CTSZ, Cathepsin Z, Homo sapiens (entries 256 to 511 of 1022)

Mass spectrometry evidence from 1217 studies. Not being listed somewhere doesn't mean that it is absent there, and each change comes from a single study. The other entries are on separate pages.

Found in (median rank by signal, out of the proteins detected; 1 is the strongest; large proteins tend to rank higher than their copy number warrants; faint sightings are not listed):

• HMy2.C1R cells — no. 1400 of 7700 (1 study)
• HMEC-1 cells — no. 920 of 3300 (1 study)
• pancreatic islets — no. 1100 of 4700 (3 studies, 800 to 2100)
• H460 cells — no. 1100 of 4800 (2 studies, 410 to 1800)
• peripheral blood leukocytes — no. 1000 of 4100 (1 study)
• tear fluid and conjunctival cells — no. 530 of 1100 (1 study)
• MOLM-13 cells — no. 1200 of 5800 (3 studies, 1100 to 1600)
• drain fluid — no. 620 of 1500 (1 study)
• interventricular septum — no. 1200 of 5400 (1 study)
• OCI-AML3 cells — no. 1100 of 4300 (3 studies, 870 to 1100)
• tubulointerstitium — no. 580 of 1300 (1 study)
• chronic lymphocytic leukemia cells — no. 1000 of 3800 (3 studies, 480 to 1100)
• T24 cells — no. 1100 of 4400 (4 studies, 29 to 1700)
• hepatic progenitor cells — no. 960 of 3400 (1 study)
• DKFZ-BT66 cells — no. 1300 of 5700 (1 study)
• LS1034 cells — no. 1500 of 7900 (1 study)
• intracellular in epithelial cells (Pseudomonas aeruginosa with Homo sapiens) — no. 1100 of 4200 (1 study)
• pelvis bone marrow — no. 1200 of 5500 (1 study)
• myoblasts — no. 870 of 2700 (2 studies, 410 to 1300)
• RPTEC/TERT1 cells — no. 980 of 3300 (2 studies, 950 to 1000)
• N/TERT keratinocytes — no. 1200 of 4700 (1 study)
• liver spheroids — no. 1000 of 3700 (2 studies, 620 to 1400)
• lentoid bodies — no. 1600 of 8700 (1 study)
• Kasumi-1 cells — no. 1100 of 4500 (3 studies, 810 to 1700)
• motor cortex — no. 940 of 3000 (1 study)
• MDA-MB-231 cells — no. 1200 of 4600 (34 studies, middle half 1000 to 1900)
• ACHN cells — no. 1000 of 3400 (1 study)
• PSN1 cells — no. 1600 of 8900 (1 study)
• patient-derived tumoroids — no. 1400 of 6600 (1 study)
• C-28/I2 cells — no. 1100 of 3800 (1 study)
• metastatic tumor — no. 790 of 2100 (1 study)
• EOL-1 cells — no. 1300 of 5900 (1 study)
• luminal progenitor cells — no. 1300 of 5800 (1 study)
• pancreatic stellate cells — no. 900 of 2600 (2 studies, 290 to 1500)
• Ishikawa cells — no. 1300 of 5400 (2 studies, 1000 to 1500)
• medulloblastoma tumor — no. 1600 of 8300 (1 study)
• low-grade serous ovarian carcinoma cell lines — no. 1300 of 5500 (1 study)
• PL-21 cells — no. 1300 of 5700 (1 study)
• B-ALL cells — no. 760 of 1800 (1 study)
• Panc-1 cells — no. 1300 of 5600 (8 studies, middle half 1200 to 1700)
• Calu-3 cells — no. 1500 of 7400 (2 studies, 1500 to 1600)
• lung airway cells — no. 700 of 1500 (1 study)
• upper respiratory tract swabs (Homo sapiens with Severe acute respiratory syndrome coronavirus 2) — no. 630 of 1200 (1 study)
• meningioma — no. 840 of 2100 (1 study)
• BPH1 cells — no. 720 of 1600 (1 study)
• low-density neutrophils — no. 1000 of 3200 (1 study)
• SK-MEL-147 cells — no. 1600 of 8000 (1 study)
• LNCaP cells — no. 1400 of 6000 (7 studies, 1000 to 1800)
• SNU-475 cells — no. 580 of 1000 (1 study)
• intrahepatic cholangiocarcinoma cell lines — no. 940 of 2700 (1 study)
• SCC13 cells — no. 1200 of 4400 (1 study)
• UPMD2 cells — no. 1000 of 3200 (1 study)
• HFF-1 cells — no. 1300 of 4700 (4 studies, 1100 to 1400)
• thrombus — no. 880 of 2300 (1 study)
• meninges — no. 1000 of 3100 (1 study)
• HK-2 cells (Homo sapiens with Severe acute respiratory syndrome coronavirus 2) — no. 1200 of 4300 (1 study)
• iPSC-derived cardiomyocytes — no. 1400 of 6000 (7 studies, 920 to 2200)
• KURAMOCHI cells — no. 1300 of 5100 (1 study)
• NB4 cells — no. 1300 of 4900 (2 studies, 760 to 1800)
• MCF10A cells — no. 1300 of 4900 (8 studies, middle half 1000 to 1500)
• enteroids — no. 1500 of 6300 (1 study)
• heart — no. 980 of 2800 (5 studies, 460 to 1400)
• HFF-1 cells (Homo sapiens with Monkeypox virus) — no. 1000 of 3000 (1 study)
• SW620 cells — no. 1500 of 6700 (4 studies, 1200 to 2300)
• blastocyst — no. 1400 of 5800 (1 study)
• UPMM2 cells — no. 1000 of 3000 (1 study)
• WI-38 cells — no. 950 of 2500 (1 study)
• kidney organoids — no. 1200 of 3800 (2 studies)
• KGN cells — no. 1200 of 4100 (3 studies, 720 to 1200)
• A375R cells — no. 1500 of 5600 (1 study)
• DAOY cells — no. 1500 of 5900 (2 studies, 800 to 2200)
• AML cells — no. 1500 of 5800 (4 studies, 480 to 3900)
• skeletal muscle myotubes — no. 1100 of 3400 (2 studies, 530 to 1700)
• SUM159PT cells — no. 1500 of 6000 (4 studies, 970 to 3700)
• myotubes — no. 980 of 2500 (3 studies, 720 to 1100)
• urinary bladder — no. 1300 of 4600 (1 study)
• oral squamous cell carcinoma — no. 1300 of 4600 (1 study)
• epiretinal membrane — no. 670 of 1200 (1 study)
• Huh7 cells (Homo sapiens with Poliovirus) — no. 830 of 1800 (1 study)
• A375 cells — no. 1500 of 6000 (13 studies, middle half 1000 to 2500)
• adipocytes — no. 1200 of 3700 (2 studies, 1100 to 1300)
• bone marrow mesenchymal progenitor cells — no. 1200 of 3500 (1 study)
• prostate — no. 1000 of 2500 (3 studies, 800 to 1100)
• BT-474 cells — no. 1500 of 6100 (3 studies, 1500 to 1600)
• kidney tubulointerstitium — no. 1600 of 6800 (1 study)
• myospheres — no. 990 of 2500 (1 study)
• brainstem — no. 1300 of 4000 (1 study)
• K562 cells — no. 1500 of 5900 (21 studies, middle half 1300 to 2300)
• pancreatic duct-like organoids — no. 1400 of 5200 (2 studies, 1000 to 1900)
• MIA PaCa-2 cells — no. 1400 of 5100 (13 studies, middle half 1300 to 2500)
• cancer-associated fibroblasts — no. 1700 of 6700 (2 studies, 400 to 2900)
• right atrial appendage — no. 1300 of 3900 (1 study)
• OCI-AML2 cells — no. 1500 of 5200 (2 studies, 1300 to 1600)
• bronchial epithelial cells — no. 1200 of 3700 (3 studies, 1200 to 2000)
• NCI-H23 cells — no. 1600 of 6100 (2 studies, 1500 to 1700)
• internal thoracic artery endothelial cells — no. 1100 of 3000 (1 study)
• sweat — no. 620 of 920 (2 studies, 600 to 640)
• skin — no. 1200 of 3600 (8 studies, middle half 920 to 1800)
• intervertebral disc (Homo sapiens with Mycobacterium tuberculosis) — no. 760 of 1400 (1 study)
• QBI-293 cells — no. 1700 of 7000 (1 study)
• placenta — no. 940 of 2100 (2 studies)
• bone marrow stromal stem cells — no. 1300 of 3700 (1 study)
• endothelial cells — no. 1100 of 2700 (2 studies, 580 to 1600)
• SD-1 cells — no. 1600 of 5700 (1 study)
• CFPAC-1 cells — no. 980 of 2200 (2 studies, 800 to 1200)
• duodenum — no. 760 of 1300 (2 studies, 760 to 770)
• NCI-H838 cells — no. 1200 of 3100 (1 study)
• visceral adipose tissue — no. 940 of 2000 (2 studies, 560 to 1300)
• PC-3 cells — no. 1700 of 6400 (9 studies, middle half 1400 to 2100)
• intestinal epithelial cell monolayers — no. 1600 of 5500 (1 study)
• prostate cancer organoids — no. 1800 of 7100 (1 study)
• cartilage chondrocytes — no. 1200 of 3100 (1 study)
• HPAF-II cells — no. 1100 of 2700 (3 studies, 700 to 1200)
• BT-20 cells — no. 1700 of 6000 (2 studies, 1400 to 1900)
• colon submucosa/wall — no. 1200 of 3000 (1 study)
• HCA2 fibroblasts — no. 950 of 2000 (1 study)
• A549 cells — no. 1700 of 6300 (26 studies, middle half 1500 to 2700)
• Capan-2 cells — no. 1100 of 2400 (3 studies, 580 to 1200)
• AC16 cells (Homo sapiens with Severe acute respiratory syndrome coronavirus 2) — no. 1400 of 4400 (1 study)
• HPDE cells — no. 1100 of 2500 (1 study)
• Huh7 cells (Homo sapiens with SARS coronavirus) — no. 1700 of 6500 (1 study)
• H1975 cells — no. 1200 of 3000 (1 study)
• SK-MEL-239 cells — no. 1500 of 4700 (1 study)
• exocrine pancreas — no. 1700 of 5800 (2 studies, 1600 to 1700)
• MelJuSo cells — no. 1600 of 5000 (2 studies, 1100 to 2000)
• esophagus — no. 1700 of 5900 (2 studies, 840 to 2500)
• Caco-2 cells — no. 1600 of 5200 (5 studies, 1400 to 2600)
• amnion — no. 1000 of 2100 (1 study)
• left ventricle — no. 1600 of 5000 (5 studies, 940 to 1900)
• SW48 cells — no. 1300 of 3400 (1 study)
• BeWo b30 cells — no. 1400 of 4000 (1 study)
• SK-OV-3 cells — no. 1500 of 4400 (4 studies, 790 to 1800)
• HFF-1 cells (Homo sapiens with Human betaherpesvirus 5) — no. 1600 of 5100 (1 study)
• Calu-3 cells (Homo sapiens with Severe acute respiratory syndrome coronavirus 2) — no. 1900 of 7400 (3 studies, 1300 to 4700)
• NIH:OVCAR-3 cells — no. 1600 of 4900 (1 study)
• heart left ventricle — no. 1200 of 3100 (5 studies, 740 to 1800)
• foreskin fibroblasts — no. 1200 of 3000 (3 studies, 990 to 1600)
• Huh7 cells — no. 1900 of 7200 (11 studies, middle half 1400 to 2400)
• hTERT RPE-1 cells — no. 1900 of 7100 (3 studies, 1800 to 3700)
• hepatic stellate cells — no. 1800 of 6400 (1 study)
• adipose-derived stem cells — no. 1300 of 3100 (1 study)
• spleen — no. 1300 of 3200 (1 study)
• gingival fibroblasts (Homo sapiens with Human alphaherpesvirus 1) — no. 1600 of 5200 (1 study)
• NCI-H1975 cells — no. 1700 of 5500 (2 studies, 1500 to 2000)
• HAP1 cells — no. 1900 of 7100 (11 studies, middle half 1500 to 2700)
• right ventricle myocardium — no. 1200 of 2600 (1 study)
• A-498 cells — no. 1700 of 5300 (2 studies, 1400 to 2000)
• HT-1080 cells — no. 1700 of 5000 (5 studies, 1500 to 1900)
• HGEK-16 gingival keratinocytes (Homo sapiens with Aggregatibacter aphrophilus with Aggregatibacter actinomycetemcomitans) — no. 1400 of 3300 (1 study)
• substantia nigra — no. 1700 of 5000 (2 studies, 1600 to 1700)
• U937 cells — no. 1700 of 5400 (6 studies, 1100 to 3100)
• cytotrophoblast progenitor cells — no. 1300 of 2900 (1 study)
• 2-cell embryo — no. 1900 of 6100 (1 study)
• midbrain organoids — no. 1900 of 6300 (1 study)
• SIG-M5 cells — no. 1800 of 5800 (1 study)
• anterior lens capsule — no. 1800 of 5500 (1 study)
• cerebellum — no. 1500 of 3700 (2 studies, 990 to 1900)
• tonsil — no. 1400 of 3600 (2 studies, 1400 to 1500)
• mammary epithelial and breast cancer cell lines — no. 1600 of 4300 (1 study)
• intervertebral disc — no. 900 of 1400 (1 study)
• 92-1 cells — no. 1300 of 2900 (1 study)
• CD4+ CAR-T cells — no. 1700 of 5100 (1 study)
• brown adipocytes — no. 1300 of 3100 (1 study)
• ovary — no. 1500 of 3600 (2 studies)
• iPSC-derived midbrain progenitor cells — no. 2000 of 6700 (1 study)
• lymph node perfusate — no. 940 of 1500 (1 study)
• skeletal muscle — no. 1300 of 3000 (3 studies, 1300 to 2100)
• Huh7 cells (Homo sapiens with Zika virus) — no. 1100 of 1800 (1 study)
• T47D cells — no. 1600 of 4200 (6 studies, 950 to 1700)
• Flp-In T-REx 293 cells — no. 2300 of 8300 (1 study)
• skull bone marrow — no. 1600 of 4300 (1 study)
• CD34+ bone marrow cells — no. 1600 of 4100 (1 study)
• HGEK-16 gingival keratinocytes (Homo sapiens with Aggregatibacter actinomycetemcomitans) — no. 1400 of 3300 (1 study)
• naive B cells — no. 1400 of 3300 (2 studies, 810 to 2100)
• nasal mucosa — no. 1600 of 4000 (1 study)
• frontal cortex — no. 1900 of 5500 (2 studies, 1800 to 1900)
• cardiac microtissue — no. 1400 of 3300 (1 study)
• iPSC-derived podocytes — no. 1500 of 3400 (1 study)
• 22Rv1 cells — no. 1800 of 5200 (7 studies, 820 to 4300)
• ERα-CALUX cells — no. 1700 of 4700 (1 study)
• acute myeloid leukemia cells — no. 1700 of 4300 (1 study)
• H4 neuroglioma cells — no. 1500 of 3500 (1 study)
• LPS141 cells — no. 2100 of 6600 (1 study)
• tumor interstitial fluid — no. 1200 of 2200 (1 study)
• pancreas — no. 1900 of 5400 (4 studies, 1400 to 3000)
• iPS cells — no. 2200 of 7100 (2 studies, 1600 to 2800)
• nasal secretions — no. 970 of 1400 (1 study)
• OE19 cells — no. 1500 of 3200 (1 study)
• lymphoma cell lines — no. 2500 of 9100 (1 study)
• U1 cells (Homo sapiens with Human immunodeficiency virus 1) — no. 2100 of 6400 (1 study)
• UMRC-2 cells — no. 1300 of 2400 (1 study)
• AGS cells — no. 1900 of 5300 (3 studies, 1600 to 2300)
• pancreatic cancer cells — no. 2100 of 6300 (3 studies, 430 to 2600)
• high-grade glioma — no. 1800 of 4600 (1 study)
• gastric tumor tissue — no. 1000 of 1500 (1 study)
• HCT116 cells — no. 2000 of 5600 (26 studies, middle half 1500 to 2600)
• pancreatic neuroendocrine neoplasm — no. 2200 of 7000 (1 study)
• dermal microvascular endothelial cells — no. 2200 of 6700 (2 studies, 1200 to 3100)
• tumor — no. 2100 of 6200 (1 study)
• air-liquid interface bronchial epithelial cultures (Homo sapiens with Rhinovirus C) — no. 1200 of 1900 (1 study)
• ME-1 cells — no. 2000 of 5800 (1 study)
• bronchial epithelial cells (Homo sapiens with Severe acute respiratory syndrome coronavirus 2) — no. 1900 of 5400 (1 study)
• U2OS cells — no. 1800 of 4800 (20 studies, middle half 1100 to 2500)
• KMS-34 cells — no. 1800 of 4700 (1 study)
• germinal vesicle oocytes — no. 2100 of 6000 (1 study)
• HGEK-16 gingival keratinocytes — no. 1500 of 3100 (1 study)
• breast cell lines — no. 1300 of 2300 (1 study)
• CD8+ CAR-T cells — no. 2100 of 6400 (1 study)
• DLD-1 cells — no. 2600 of 9300 (2 studies, 2500 to 2700)
• Hs 578T cells — no. 2000 of 5600 (2 studies, 1800 to 2200)
• epidermis of skin equivalent — no. 1600 of 3700 (1 study)
• B cells — no. 1400 of 2900 (3 studies, 830 to 2700)
• trophoblast stem cells — no. 1900 of 5200 (2 studies, 1800 to 2100)
• NCI-H660 cells — no. 2600 of 9500 (1 study)
• PL45 cells — no. 1300 of 2500 (1 study)
• colon cancer cells — no. 2100 of 6100 (1 study)
• LS180 cells — no. 2800 of 11000 (1 study)
• olfactory neuroepithelial cells — no. 1500 of 2900 (1 study)
• paraganglioma — no. 1600 of 3500 (1 study)
• bladder cancer cell lines — no. 1900 of 4900 (1 study)
• Tig120 fibroblasts — no. 1600 of 3500 (1 study)
• liver sinusoidal endothelial cells — no. 2300 of 6800 (1 study)
• NCI-H1650 cells — no. 1600 of 3300 (1 study)
• left atrium — no. 2000 of 5300 (1 study)
• AsPC-1 cells — no. 1700 of 4000 (3 studies, 820 to 4000)
• SW1710 cells — no. 1400 of 2500 (1 study)
• T cells — no. 1800 of 4000 (5 studies, 830 to 3000)
• breast — no. 1400 of 2600 (5 studies, 660 to 2200)
• soleus muscle — no. 1700 of 3600 (1 study)
• HMC3 cells — no. 2500 of 8100 (2 studies, 2200 to 2800)
• A549 cells (Homo sapiens with Human adenovirus C serotype 5) — no. 2100 of 5600 (1 study)
• HCT-15 cells — no. 2100 of 5900 (2 studies, 1800 to 2500)
• medulloblastoma — no. 2500 of 7700 (2 studies, 1500 to 3400)
• HEL92.1.7 cells — no. 2100 of 5800 (1 study)
• SQ20B cells — no. 1600 of 3200 (1 study)
• RPMI-8226 cells — no. 1900 of 4500 (2 studies, 910 to 2900)
• EBC-1 cells — no. 2400 of 7100 (1 study)
• Huh7 cells (Homo sapiens with Severe acute respiratory syndrome coronavirus 2) — no. 2500 of 7600 (1 study)
• gastric tumor tissue immune cells — no. 1100 of 1600 (1 study)
• OKF6/TERT1 cells — no. 1800 of 4100 (1 study)
• decidua — no. 1200 of 1900 (1 study)
• glioblastoma — no. 2300 of 6400 (3 studies, 1100 to 3800)
• HPNE cells — no. 2000 of 4900 (1 study)
• bronchial epithelial cells (Homo sapiens with Severe acute respiratory syndrome-related coronavirus) — no. 2100 of 5400 (1 study)
• WM239A cells — no. 2400 of 7200 (1 study)
• HGEK-16 gingival keratinocytes (Homo sapiens with Aggregatibacter aphrophilus) — no. 1700 of 3300 (1 study)
• Caco-2 cells (Homo sapiens with Severe acute respiratory syndrome coronavirus 2) — no. 2100 of 5100 (4 studies, 1400 to 2600)
• Caki-1 cells — no. 1500 of 2800 (2 studies, 1100 to 2000)
• DU145 cells — no. 2300 of 6200 (2 studies, 2200 to 2400)
• H9 embryonic stem cells — no. 2000 of 4600 (1 study)
• SK-HEP-1 cells — no. 1800 of 3600 (1 study)
• pancreatic tumor epithelium — no. 1700 of 3200 (1 study)
• colorectal cancer organoids — no. 2000 of 4600 (4 studies, 460 to 3400)
• RC-K8 cells — no. 2600 of 7800 (1 study)
• A549-ACE2 cells (Homo sapiens with Severe acute respiratory syndrome-related coronavirus) — no. 2100 of 4800 (1 study)
• right atrium — no. 2200 of 5200 (2 studies, 1800 to 2600)